# Zymomonas mobilis Beta sliding clamp (ZMO0980)

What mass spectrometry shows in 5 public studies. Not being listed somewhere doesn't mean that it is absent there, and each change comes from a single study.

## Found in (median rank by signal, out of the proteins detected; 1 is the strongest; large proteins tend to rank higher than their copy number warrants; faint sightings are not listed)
* cultured cells | no. 140 of 1500 (5 studies, 100 to 140)

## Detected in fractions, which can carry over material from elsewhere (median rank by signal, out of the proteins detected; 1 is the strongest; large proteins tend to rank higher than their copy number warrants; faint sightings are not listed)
* cultured cells, culture medium | no. 350 of 1200 (1 study)

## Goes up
* 0.8 M ethanol vs untreated minimal medium — Zymomonas mobilis ZM4 cultures grown anaerobically — 1.5-fold (n=3)
* 0.15 M isobutanol vs untreated minimal medium — Zymomonas mobilis ZM4 cultures grown anaerobically — 1.9-fold (n=4)